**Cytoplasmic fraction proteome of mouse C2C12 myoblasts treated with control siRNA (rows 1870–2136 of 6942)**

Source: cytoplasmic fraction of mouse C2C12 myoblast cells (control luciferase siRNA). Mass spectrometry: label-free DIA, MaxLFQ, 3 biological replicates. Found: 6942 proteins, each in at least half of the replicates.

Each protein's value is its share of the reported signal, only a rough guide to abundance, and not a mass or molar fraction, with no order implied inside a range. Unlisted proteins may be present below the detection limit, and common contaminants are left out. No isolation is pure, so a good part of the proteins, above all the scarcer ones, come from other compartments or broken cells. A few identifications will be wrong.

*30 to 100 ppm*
  Abcc1
  Abcf3
  Abhd14b
  Abhd6
  Acsf2
  Acsl5
  Adam10
  Adgre5
  Afg3l2
  Aida
  Akap12
  Akt1
  Aldh16a1
  Aldh1l2
  Amacr
  Amdhd2
  Anapc7
  Ankrd17
  Anln
  Ano6
  Anp32a
  Anp32e
  Anpep
  Ap1g1
  Appl1
  Araf
  Arfgap1
  Arhgef7
  Ascc2
  Atad3a
  Atg4b
  Atl2
  B4galt1
  Bag1
  Bckdk
  Bnip1
  Bpnt2
  Btaf1
  Cavin4
  Cc2d1a
  Ccdc43
  Ccdc93
  Cd82
  Cdc5l
  Cdk4
  Celf1
  Celf2
  Cep55
  Cers5
  Chd8
  Chp1
  Cip2a
  Clip1
  Clpp
  Clpx
  Col6a1
  Coq9
  Coro1b
  Cox4i1
  Cpe
  Cpped1
  Cstf2
  Ctdp1
  Ctsl
  Cyb5a
  Cyc1
  Czib
  Ddx23
  Dennd10
  Dguok
  Dhcr24
  Dhps
  Dhx30
  Dmxl1
  Dnmt1
  Dock5
  Dst
  Ebp
  Edf1
  Eipr1
  Emb
  Emc1
  Etfdh
  Exoc1
  Fads1
  Fads2
  Faf1
  Fat1
  Fbl
  Fdx1
  Filip1l
  Fis1
  Fkbp5
  Fxr2
  Gabpa
  Gak
  Galm
  Gdpd1
  Gigyf2
  Gipc1
  Gnpnat1
  Golph3
  Gsta2/Gsta1
  Gstz1
  Gtf2f1
  Haus5
  Hbs1l
  Heatr5a
  Hgs
  Hibadh
  Hmgn5
  Hnrnpc
  Hp1bp3
  Hspg2
  Iqgap3
  Kdm3b
  Kif4
  Kifc1
  Klhl9
  Larp4b
  Lig3
  Lox
  Lpcat1
  Lrch3
  Lrrc57
  Luc7l3
  Lyar
  Map3k4
  Map4k4
  Marchf5
  Mia3
  Morf4l2
  Mri1
  Mrpl14
  Mrpl16
  Mrpl21
  Mrpl28
  Mrpl37
  Mrpl45
  Mrps21
  Mrps25
  Mrps30
  Mtch1
  Mtx1
  Myef2
  Myo5a
  Napg
  Ndufa8
  Ndufb5
  Nedd4l
  Nherf1
  Nob1
  Nras
  Nt5c
  Nub1
  Nudt3
  Nup214
  Nup88
  Otud4
  Oxr1
  P4ha2
  Pabpn1
  Paip1
  Pakap
  Parg
  Pcca
  Pcnp
  Pcyt1a
  Pdcl
  Pde12
  Pex11b
  Pex5
  Pgpep1
  Pgrmc1
  Pigs
  Pip4k2c
  Plcg1
  Pnpt1
  Poglut2
  Ppa2
  Ppih
  Ppip5k2
  Ppp2r2a
  Ppp4r3a
  Praf2
  Prpf8
  Prune1
  Psmg1
  Psmg3
  Ptgfrn
  Ptk2
  Ptpn14
  Rab3gap1
  Rab3gap2
  Rab8a
  Rab8b
  Rabggta
  Ralbp1
  Rbm12
  Rbm27
  Rbpj
  Rbx1
  Rem1
  Rhob
  Ric8a
  Ripk1
  Rnf213
  Rps6kb1
  Rraga
  Rtf1
  Rufy1
  Sbf1
  Scamp3
  Sccpdh
  Scp2
  Sec24b
  Septin8
  Serinc1
  Serpinb9
  Sf3b3
  Sh3glb2
  Shmt1
  Slc25a11
  Smarca5
  Smc1a
  Sms
  Snrpg
  Snx17
  Sorbs2
  Spp1
  Srp9
  Stat3
  Strip1
  Stt3b
  Sun2
  Tab1
  Tapbp
  Tax1bp3
  Tbca
  Tjp1
  Tjp2
  Tln2
  Tm9sf4
  Tmtc3
  Tns2
  Tor1aip2
  Trim3
  Trim47
  Trmt1
  Tsnax
  Ube2o
  Ube3a
  Ube4b
  Ublcp1
  Ufsp2
  Uqcrc2
  Vbp1
  Vcam1
  Vps33a
  Vrk1
  Washc2
  Washc4
  Wasl
  Wdr12
  Wdr6
  Xpo7
  Yars2